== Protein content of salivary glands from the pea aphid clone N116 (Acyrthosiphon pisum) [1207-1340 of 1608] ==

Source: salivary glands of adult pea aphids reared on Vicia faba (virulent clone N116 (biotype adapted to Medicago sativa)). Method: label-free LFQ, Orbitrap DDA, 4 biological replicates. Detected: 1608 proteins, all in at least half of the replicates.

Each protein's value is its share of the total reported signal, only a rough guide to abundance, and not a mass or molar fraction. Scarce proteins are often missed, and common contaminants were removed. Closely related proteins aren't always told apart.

Id	Name	Abundance (ppm)
ACPISUM_011148-T1	uridine phosphorylase 2	88
ACPISUM_010046-T1	serine/threonine-protein phosphatase 5	88
ACPISUM_007382-T1	ubiquitin-conjugating enzyme E2-22 kDa	88
ACPISUM_002172-T1	signal recognition particle receptor subunit beta	88
ACPISUM_007470-T1	protein sex-lethal-like	88
ACPISUM_013193-T1	S-formylglutathione hydrolase-like	88
ACPISUM_011830-T1	UPF0160 protein MYG1, mitochondrial	88
ACPISUM_020652-T1	protein obstructor-E-like	87
ACPISUM_021164-T1	alcohol dehydrogenase class-3	87
ACPISUM_006866-T1	UPF0047 protein YjbQ	87
ACPISUM_006992-T1	ester hydrolase C11orf54 homolog	86
ACPISUM_007539-T1	ectonucleoside triphosphate diphosphohydrolase 5	86
ACPISUM_010065-T1	J domain-containing protein	86
ACPISUM_023950-T1	dynamin-1-like protein	86
ACPISUM_019507-T1	uncharacterized protein LOC100572942	86
ACPISUM_015004-T1	BAG family molecular chaperone regulator 2	86
ACPISUM_023418-T1	collagen alpha-5(IV) chain-like	86
ACPISUM_022811-T1	proteasome activator complex subunit 3 isoform X1	86
ACPISUM_015714-T1	calsyntenin-1	86
ACPISUM_024502-T2	protein alan shepard isoform X1	86
ACPISUM_008459-T1	esterase E4-like	85
ACPISUM_009308-T1	sodium/potassium-transporting ATPase subunit beta-2-like	85
ACPISUM_014939-T1	protein lingerer isoform X1	85
ACPISUM_005125-T1	muscle-specific protein 20-like	85
ACPISUM_019599-T1	innexin inx2	85
ACPISUM_024428-T1	papilin isoform X3	84
ACPISUM_001054-T1	protein transport protein Sec61 subunit beta	84
ACPISUM_006900-T1	actin-related protein 1	84
ACPISUM_003645-T1	mannose-1-phosphate guanyltransferase beta	84
ACPISUM_020227-T2	uncharacterized protein LOC100569633	83
ACPISUM_022606-T1	protein CDV3 homolog	83
ACPISUM_009103-T1	syntaxin-1A isoform X1	83
ACPISUM_002095-T1	lachesin	83
ACPISUM_007397-T1	probable phosphoserine aminotransferase	83
ACPISUM_005232-T1	spermatogenesis-associated protein 20	82
ACPISUM_021450-T1	protein henna	82
ACPISUM_012111-T1	telomere length regulation protein TEL2 homolog	82
ACPISUM_017223-T1	uncharacterized protein LOC100161080	82
ACPISUM_024907-T1	ras-related protein Rab-10	82
ACPISUM_022737-T1	protein-glutamate O-methyltransferase-like	81
ACPISUM_024422-T1	adenine nucleotide translocase insect1	81
ACPISUM_011099-T1	lysosomal alpha-glucosidase-like	81
ACPISUM_006327-T1	NADH dehydrogenase [ubiquinone] 1 alpha subcomplex subunit 6	81
ACPISUM_015860-T1	mitogen-activated protein kinase 1	81
ACPISUM_021262-T1	eukaryotic translation initiation factor 4 gamma-like isoform X2	81
ACPISUM_012316-T1	alanine--tRNA ligase, cytoplasmic	81
ACPISUM_012344-T1	alpha-tocopherol transfer protein-like isoform X2	81
ACPISUM_004874-T1	cytosol aminopeptidase-like isoform X2	80
ACPISUM_012723-T1	glucose dehydrogenase	80
ACPISUM_007068-T1	uncharacterized protein LOC111056563	80
ACPISUM_022055-T1	eukaryotic translation initiation factor 2 subunit 2 isoform X1	79
ACPISUM_004820-T1	guanine nucleotide-binding protein G(q) subunit alpha isoform X1	79
ACPISUM_011958-T1	PRADC1-like protein	79
ACPISUM_019014-T1	tumor suppressor candidate 3	79
ACPISUM_014767-T1	uncharacterized protein LOC103309626	78
ACPISUM_011840-T1	STE20/SPS1-related proline-alanine-rich protein kinase isoform X1	77
ACPISUM_008492-T1	putative RNA-binding protein Luc7-like 1 isoform X1	77
ACPISUM_019024-T1	RNA-binding protein 24-like	77
ACPISUM_021538-T1	NADH dehydrogenase [ubiquinone] 1 alpha subcomplex subunit 2	76
ACPISUM_020013-T1	kinesin light chain isoform X1	76
ACPISUM_000096-T1	26S proteasome non-ATPase regulatory subunit 10-like	76
ACPISUM_022638-T1	protein LSM14 homolog B isoform X3	76
ACPISUM_011107-T1	tubulin-folding cofactor B	76
ACPISUM_007043-T1	adhesive plaque matrix protein-like	76
ACPISUM_018938-T1	protein O-GlcNAcase isoform X2	75
ACPISUM_008013-T1	alanine--glyoxylate aminotransferase 2-like isoform X1	75
ACPISUM_014414-T1	alpha-tubulin N-acetyltransferase 1-like	75
ACPISUM_005262-T1	carbonic anhydrase 7-like isoform X2	75
ACPISUM_011074-T1	protein CREG1-like	75
ACPISUM_007797-T1	importin-7 isoform X1	75
ACPISUM_008842-T1	protein kinase C and casein kinase substrate in neurons protein 1 isoform X1	75
ACPISUM_013689-T1	splicing factor 3B subunit 1	75
ACPISUM_011140-T1	protein krasavietz	75
ACPISUM_018560-T1	protein takeout-like	75
ACPISUM_018832-T1	methionine--tRNA ligase, cytoplasmic	74
ACPISUM_014856-T1	cytosolic 10-formyltetrahydrofolate dehydrogenase	74
ACPISUM_007281-T1	lipase member H-B-like	74
ACPISUM_010097-T1	pyrroline-5-carboxylate reductase	74
ACPISUM_009808-T1	programmed cell death protein 6	74
ACPISUM_012751-T1	uncharacterized protein LOC100574091	74
ACPISUM_002020-T1	uncharacterized protein LOC100162370	73
ACPISUM_015903-T1	tryptophan--tRNA ligase, cytoplasmic	73
ACPISUM_004565-T2	vegetative cell wall protein gp1-like isoform X1	73
ACPISUM_017448-T1	division abnormally delayed protein	73
ACPISUM_000272-T1	ATPase family AAA domain-containing protein 3	73
ACPISUM_012375-T1	U6 snRNA-associated Sm-like protein LSm8	72
ACPISUM_018483-T1	lipase member H-B-like	72
ACPISUM_001013-T1	cytoplasmic dynein 1 intermediate chain isoform X1	72
ACPISUM_000663-T1	nuclear protein localization protein 4 homolog isoform X1	71
ACPISUM_007620-T1	peptidyl-alpha-hydroxyglycine alpha-amidating lyase 2-like	71
ACPISUM_011910-T1	vacuolar protein sorting-associated protein 4B	71
ACPISUM_021539-T1	mannose-6-phosphate isomerase	71
ACPISUM_007823-T1	translocation protein SEC63 homolog	71
ACPISUM_029708-T1	senecionine N-oxygenase-like	71
ACPISUM_021426-T2	long-chain-fatty-acid--CoA ligase 4 isoform X2	71
ACPISUM_011461-T1	pupal cuticle protein 27-like	71
ACPISUM_005150-T1	serine/threonine-protein phosphatase 2A 56 kDa regulatory subunit gamma isoform-like isoform X2	71
ACPISUM_013598-T1	V-type proton ATPase subunit S1	70
ACPISUM_008759-T1	uncharacterized protein LOC100168836	70
ACPISUM_008859-T1	NECAP-like protein CG9132	70
ACPISUM_014794-T1	protein PRRC1-like	70
ACPISUM_017193-T1	uncharacterized protein LOC100573637	70
ACPISUM_024365-T1	protein MEMO1	69
ACPISUM_003051-T1	UBX domain-containing protein 1	69
ACPISUM_014403-T1	ATP-binding cassette sub-family E member 1	69
ACPISUM_014275-T1	regulator of chromosome condensation	69
ACPISUM_016674-T1	ralBP1-associated Eps domain-containing protein 1	69
ACPISUM_003594-T1	aminomethyltransferase, mitochondrial	68
ACPISUM_004892-T1	ran GTPase-activating protein 1	68
ACPISUM_016253-T1	leucine--tRNA ligase, cytoplasmic	68
ACPISUM_010266-T1	dmX-like protein 2 isoform X4	68
ACPISUM_011270-T1	small nuclear ribonucleoprotein-associated protein B	68
ACPISUM_009245-T1	inositol polyphosphate 1-phosphatase	67
ACPISUM_015734-T1	NADH dehydrogenase [ubiquinone] 1 beta subcomplex subunit 5, mitochondrial	67
ACPISUM_009360-T1	116 kDa U5 small nuclear ribonucleoprotein component	67
ACPISUM_016491-T1	cleft lip and palate transmembrane protein 1 homolog	67
ACPISUM_014486-T1	chitin deacetylase 2	67
ACPISUM_003090-T1	uncharacterized protein LOC100573887 isoform X1	67
ACPISUM_011574-T1	NADH dehydrogenase [ubiquinone] 1 alpha subcomplex subunit 1	66
ACPISUM_003364-T1	ethanolamine-phosphate cytidylyltransferase	66
ACPISUM_019090-T2	putative phosphatidate phosphatase	66
ACPISUM_017964-T1	protein RER1 isoform X1	65
ACPISUM_000501-T1	cdc42 homolog	64
ACPISUM_020816-T1	peroxidase-like isoform X1	64
ACPISUM_024023-T1	elongation factor G	64
ACPISUM_019164-T1	Glutathione S-transferase 1-1	64
ACPISUM_020654-T1	protein obstructor-E-like	64
ACPISUM_002063-T1	inactive hydroxysteroid dehydrogenase-like protein 1	64
ACPISUM_020713-T1	serine protease inhibitor 88Ea-like	63
ACPISUM_011639-T1	40S ribosomal protein S7-like	63
ACPISUM_028519-T1	single-stranded DNA-binding replication protein A	63
ACPISUM_015610-T1	AP-1 complex subunit gamma-1 isoform X1	63
ACPISUM_024429-T1	ethylmalonyl-CoA decarboxylase-like isoform X1	63
ACPISUM_020143-T1		63